# Salmo salar LOC106583351 – Triosephosphate isomerase

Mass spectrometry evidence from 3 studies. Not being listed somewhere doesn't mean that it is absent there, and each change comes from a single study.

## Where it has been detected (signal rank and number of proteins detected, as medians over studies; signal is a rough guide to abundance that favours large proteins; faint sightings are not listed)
- pituitary gland  no. 56 of 9400 (1 study)
- medulla oblongata  no. 92 of 9100 (1 study)
- optic tectum  no. 100 of 9400 (1 study)
- cerebellum  no. 100 of 9300 (1 study)
- telencephalon  no. 120 of 9700 (1 study)
- blood serum  no. 110 of 440 (1 study)
- blood plasma  no. 140 of 370 (1 study)